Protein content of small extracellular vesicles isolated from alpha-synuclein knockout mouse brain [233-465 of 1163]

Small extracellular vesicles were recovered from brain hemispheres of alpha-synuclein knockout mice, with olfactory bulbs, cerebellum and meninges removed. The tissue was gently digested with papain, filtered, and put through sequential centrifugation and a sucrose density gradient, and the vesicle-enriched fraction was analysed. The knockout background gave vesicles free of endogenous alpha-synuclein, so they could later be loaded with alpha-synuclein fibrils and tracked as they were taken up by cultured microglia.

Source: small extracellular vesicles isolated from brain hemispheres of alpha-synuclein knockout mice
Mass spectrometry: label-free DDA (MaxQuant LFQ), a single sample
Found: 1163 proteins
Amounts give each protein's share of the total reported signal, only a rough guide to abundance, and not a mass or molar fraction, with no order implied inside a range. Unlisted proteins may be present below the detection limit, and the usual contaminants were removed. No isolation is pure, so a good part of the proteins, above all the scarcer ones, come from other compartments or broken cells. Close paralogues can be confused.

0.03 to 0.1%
Gene name,Description
Abat,"4-aminobutyrate aminotransferase, mitochondrial"
Abhd12,Lysophosphatidylserine lipase ABHD12
Actr1b/Actr1a,Beta-centractin
Ak1,Adenylate kinase isoenzyme 1
Akr1b1,Aldo-keto reductase family 1 member B1
Amph,Amphiphysin
Anxa11,Annexin A11
Anxa2,Annexin A2
Anxa7,Annexin A7
Ap2a1,AP-2 complex subunit alpha-1
Ap2a2,AP-2 complex subunit alpha-2
Ap2b1,AP-2 complex subunit beta
Ap2m1,AP-2 complex subunit mu
Apmap,Adipocyte plasma membrane-associated protein
App,Amyloid-beta precursor protein
Arhgdia,Rho GDP-dissociation inhibitor 1
Arl8a,ADP-ribosylation factor-like protein 8A
Arl8b,ADP-ribosylation factor-like protein 8B
Arpc3,Actin-related protein 2/3 complex subunit 3
Arpc4,Actin-related protein 2/3 complex subunit 4
Asrgl1,Isoaspartyl peptidase/L-asparaginase
Atp1b3,Sodium/potassium-transporting ATPase subunit beta-3
Atp2b4,Plasma membrane calcium-transporting ATPase 4
Atp5f1a,"ATP synthase F(1) complex subunit alpha, mitochondrial"
Atp5mg,"ATP synthase F(0) complex subunit g, mitochondrial"
Atp6v1g2,V-type proton ATPase subunit G 2
Atp6v1h,V-type proton ATPase subunit H
Bin1,Myc box-dependent-interacting protein 1
Bpnt1,"3'(2'),5'-bisphosphate nucleotidase 1"
Cacna2d1,Voltage-dependent calcium channel subunit alpha-2/delta-1
Cadm4,Cell adhesion molecule 4
Cadps,Calcium-dependent secretion activator 1
Calb2,Calretinin
Cand1,Cullin-associated NEDD8-dissociated protein 1
Cap1,Adenylyl cyclase-associated protein 1
Cbr1,Carbonyl reductase [NADPH] 1
Cct3,T-complex protein 1 subunit gamma
Cct4,T-complex protein 1 subunit delta
Cct6a,T-complex protein 1 subunit zeta
Cct8,T-complex protein 1 subunit theta
Cd82,CD82 antigen
Cd9,CD9 antigen
Cdc42,Cell division control protein 42 homolog
Cdh13,Cadherin-13
Cdh2,Cadherin-2
Cdipt,CDP-diacylglycerol--inositol 3-phosphatidyltransferase
Cds2,Phosphatidate cytidylyltransferase 2
Cnrip1,CB1 cannabinoid receptor-interacting protein 1
Cpe,Carboxypeptidase E
Cpne5,Copine-5
Ctsd,Cathepsin D
Cyfip2,Cytoplasmic FMR1-interacting protein 2
Cyrib,CYFIP-related Rac1 interactor B
Dad1,Dolichyl-diphosphooligosaccharide--protein glycosyltransferase subunit DAD1
Dbi,Acyl-CoA-binding protein
Ddah1,"N(G),N(G)-dimethylarginine dimethylaminohydrolase 1"
Ddost,Dolichyl-diphosphooligosaccharide--protein glycosyltransferase 48 kDa subunit
Ddt,D-dopachrome decarboxylase
Dlat,"Dihydrolipoyllysine-residue acetyltransferase component of pyruvate dehydrogenase complex, mitochondrial"
Dlg1,Disks large homolog 1
Dnm1l,Dynamin-1-like protein
Dstn,Destrin
Dynll2,"Dynein light chain 2, cytoplasmic"
Eef1a1,Elongation factor 1-alpha 1
Eef2,Elongation factor 2
Efhd2,EF-hand domain-containing protein D2
Eif4a2,Eukaryotic initiation factor 4A-II
Epb41l3,Band 4.1-like protein 3
Ergic1,Endoplasmic reticulum-Golgi intermediate compartment protein 1
Erlin2,Erlin-2
Erp29,Endoplasmic reticulum resident protein 29
Fabp3,"Fatty acid-binding protein, heart"
Fbxo2,F-box only protein 2
Fh,"Fumarate hydratase, mitochondrial"
Fkbp2,Peptidyl-prolyl cis-trans isomerase FKBP2
Flot1,Flotillin-1
Flot2,Flotillin-2
Frrs1l,DOMON domain-containing protein FRRS1L
Fscn1,Fascin
Gabbr2,Gamma-aminobutyric acid type B receptor subunit 2
Gabrg2,Gamma-aminobutyric acid receptor subunit gamma-2
Ganab,Neutral alpha-glucosidase AB
Gde1,Glycerophosphodiester phosphodiesterase 1
Ggt7,Glutathione hydrolase 7
Glo1,Lactoylglutathione lyase
Glod4,Glyoxalase domain-containing protein 4
Gltp,Glycolipid transfer protein
Gnas,Guanine nucleotide-binding protein G(s) subunit alpha isoforms short
Gnaz,Guanine nucleotide-binding protein G(z) subunit alpha
Gnb2,Guanine nucleotide-binding protein G(I)/G(S)/G(T) subunit beta-2
Gnb5,Guanine nucleotide-binding protein subunit beta-5
Gng2,Guanine nucleotide-binding protein G(I)/G(S)/G(O) subunit gamma-2
Gpd2,"Glycerol-3-phosphate dehydrogenase, mitochondrial"
Gria1,Glutamate receptor 1
Gria3,Glutamate receptor 3
Grin1,"Glutamate receptor ionotropic, NMDA 1"
Grm2,Metabotropic glutamate receptor 2
Grm3,Metabotropic glutamate receptor 3
Gstm5,Glutathione S-transferase Mu 5
H2ac13/Hist1h2ap/H2ac4/…,Histone H2A type 1-I
H4c1,Histone H4
Hacd3,Very-long-chain (3R)-3-hydroxyacyl-CoA dehydratase 3
Hepacam,Hepatic and glial cell adhesion molecule
Hint1,Adenosine 5'-monophosphoramidase HINT1
Hist1h2bp/H2bc12/H2bc4/…,Histone H2B type 1-P
Hk1,Hexokinase-1
Hpcal4,Hippocalcin-like protein 4
Hprt1,Hypoxanthine-guanine phosphoribosyltransferase
Hras,GTPase HRas
Hspe1,"10 kDa heat shock protein, mitochondrial"
Hyou1,Hypoxia up-regulated protein 1
Icam5,Intercellular adhesion molecule 5
Idh3a,"Isocitrate dehydrogenase [NAD] subunit alpha, mitochondrial"
Igsf8,Immunoglobulin superfamily member 8
Impa1,Inositol monophosphatase 1
Kcna1,Potassium voltage-gated channel subfamily A member 1
Kcnab2,Voltage-gated potassium channel subunit beta-2
L1cam,Neural cell adhesion molecule L1
Lgalsl,Galectin-related protein
Lman2,Vesicular integral-membrane protein VIP36
Lrp1,Prolow-density lipoprotein receptor-related protein 1
Lrp1b,Low-density lipoprotein receptor-related protein 1B
Lrrc8a,Volume-regulated anion channel subunit LRRC8A
Lsamp,Limbic system-associated membrane protein
Lxn,Latexin
Map1a,Microtubule-associated protein 1A
Map2,Microtubule-associated protein 2
Map2k1,Dual specificity mitogen-activated protein kinase kinase 1
Mapk1,Mitogen-activated protein kinase 1
Mapt,Microtubule-associated protein tau
Mat2a,S-adenosylmethionine synthase isoform type-2
Mog,Myelin-oligodendrocyte glycoprotein
Mtpn,Myotrophin
Myadm,Myeloid-associated differentiation marker
Napa,Alpha-soluble NSF attachment protein
Ncan,Neurocan core protein
Ncdn,Neurochondrin
Ncs1,Neuronal calcium sensor 1
Ndufa13,NADH dehydrogenase [ubiquinone] 1 alpha subcomplex subunit 13
Ndufa8,NADH dehydrogenase [ubiquinone] 1 alpha subcomplex subunit 8
Ndufb10,NADH dehydrogenase [ubiquinone] 1 beta subcomplex subunit 10
Ndufb3,NADH dehydrogenase [ubiquinone] 1 beta subcomplex subunit 3
Necap1,Adaptin ear-binding coat-associated protein 1
Negr1,Neuronal growth regulator 1
Nherf1,Na(+)/H(+) exchange regulatory cofactor NHE-RF1
Nipsnap1,Protein NipSnap homolog 1
Nlgn2,Neuroligin-2
Npepps,Puromycin-sensitive aminopeptidase
Nrcam,Neuronal cell adhesion molecule
Nrxn1,Neurexin-1
Nrxn3,Neurexin-3
Nucb1,Nucleobindin-1
Ola1,Obg-like ATPase 1
P4hb,Protein disulfide-isomerase
Pafah1b2,Platelet-activating factor acetylhydrolase IB subunit alpha2
Pak1,Serine/threonine-protein kinase PAK 1
Pcyox1,Prenylcysteine oxidase 1
Pdia6,Protein disulfide-isomerase A6
Pdxp,Chronophin
Pfkl,"ATP-dependent 6-phosphofructokinase, liver type"
Pfkm,"ATP-dependent 6-phosphofructokinase, muscle type"
Pfn1,Profilin-1
Phb1,Prohibitin 1
Phb2,Prohibitin-2
Phf24,PHD finger protein 24
Phyhipl,Phytanoyl-CoA hydroxylase-interacting protein-like
Pld3,5'-3' exonuclease PLD3
Plxna4,Plexin-A4
Ppp3r1,Calcineurin subunit B type 1
Prdx4,Peroxiredoxin-4
Prkaca,cAMP-dependent protein kinase catalytic subunit alpha
Prkacb,cAMP-dependent protein kinase catalytic subunit beta
Prkar2b,cAMP-dependent protein kinase type II-beta regulatory subunit
Prkcsh,Glucosidase 2 subunit beta
Psat1,Phosphoserine aminotransferase
Psma1,Proteasome subunit alpha type-1
Psma6,Proteasome subunit alpha type-6
Pvalb,Parvalbumin alpha
Rab14,Ras-related protein Rab-14
Rab3c,Ras-related protein Rab-3C
Rab5a,Ras-related protein Rab-5A
Rab7a,Ras-related protein Rab-7a
Rala/Ralb,Ras-related protein Ral-A
Ran,GTP-binding nuclear protein Ran
Rap1gds1,Rap1 GTPase-GDP dissociation stimulator 1
Rap2b,Ras-related protein Rap-2b
Rgs7,Regulator of G-protein signaling 7
Rhoa/Rhoc,Transforming protein RhoA
Rhog,Rho-related GTP-binding protein RhoG
Rida,2-iminobutanoate/2-iminopropanoate deaminase
Rpn1,Dolichyl-diphosphooligosaccharide--protein glycosyltransferase subunit 1
Rpn2,Dolichyl-diphosphooligosaccharide--protein glycosyltransferase subunit 2
Rtn1,Reticulon-1
Rtn3,Reticulon-3
Rufy3,Protein RUFY3
S1pr1,Sphingosine 1-phosphate receptor 1
Scn4b,Sodium channel regulatory subunit beta-4
Selenbp1/Selenbp2,Methanethiol oxidase
Septin11,Septin-11
Septin6,Septin-6
Septin8,Septin-8
Serpina1c/Serpina1a/Serpina1b/…,Alpha-1-antitrypsin 1-3
Sfxn3,Sideroflexin-3
Sfxn5,Sideroflexin-5
Sh3gl2,Endophilin-A1
Skp1,S-phase kinase-associated protein 1
Slc1a4,Neutral amino acid transporter A
Slc25a11,Mitochondrial 2-oxoglutarate/malate carrier protein
Slc25a12,"Electrogenic aspartate/glutamate antiporter SLC25A12, mitochondrial"
Slc25a5,ADP/ATP translocase 2
Slc38a3,Sodium-coupled neutral amino acid transporter 3
Slc7a8,Large neutral amino acids transporter small subunit 2
Slc8a1,Sodium/calcium exchanger 1
Slc8a2,Sodium/calcium exchanger 2
Sod2,"Superoxide dismutase [Mn], mitochondrial"
Src,Proto-oncogene tyrosine-protein kinase Src
Sri,Sorcin
Ssr1,Translocon-associated protein subunit alpha
Stmn1,Stathmin
Sv2a,Synaptic vesicle glycoprotein 2A
Syt7,Synaptotagmin-7
Tfrc,Transferrin receptor protein 1
Tkt,Transketolase
Tmem30a,Cell cycle control protein 50A
Tmem33,Transmembrane protein 33
Tmx1,Thioredoxin-related transmembrane protein 1
Tmx3,Protein disulfide-isomerase TMX3
Tmx4,Thioredoxin-related transmembrane protein 4
Ttyh3,Protein tweety homolog 3
Uqcrfs1,"Cytochrome b-c1 complex subunit Rieske, mitochondrial"
Vamp1,Vesicle-associated membrane protein 1
Vcp,Transitional endoplasmic reticulum ATPase
Wdr1,WD repeat-containing protein 1